Arabidopsis thaliana NRP2 (NAP1-related protein 2)

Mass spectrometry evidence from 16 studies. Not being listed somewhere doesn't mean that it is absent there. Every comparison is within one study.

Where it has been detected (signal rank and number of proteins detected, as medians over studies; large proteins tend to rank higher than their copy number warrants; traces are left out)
* mature pollen [rank 1400 of 3700 (1 study)]
* seed [rank 1600 of 4600 (2 studies, 930 to 2300)]
* whole plant [rank 2400 of 8500 (2 studies, 2100 to 2800)]
* seedling [rank 2000 of 5400 (7 studies, 960 to 2400)]
* root [rank 3200 of 7600 (3 studies, 2600 to 3400)]
* shoot [rank 3400 of 6100 (2 studies, 3100 to 3800)]

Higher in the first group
* leaves of mature rosette of Arabidopsis thaliana; ciaf1-1 mutant vs wild type Col-0: 1.4x (n=2)
* leaves of 5-week-old Arabidopsis thaliana Col-0 plants; 8 h high light vs normal light: quantified only in WT 8 h HL (n=4)
* seeds of Arabidopsis thaliana Col-0; 26 h vs 6 h after imbibition: 6.8x (n=3)

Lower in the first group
* Arabidopsis thaliana plants; carbon starvation vs control with carbon, in atg5 knockout: 1.7x (n=4)
* Arabidopsis thaliana plants; carbon starvation vs control with carbon, in atg7 knockout: 2.5x (n=4)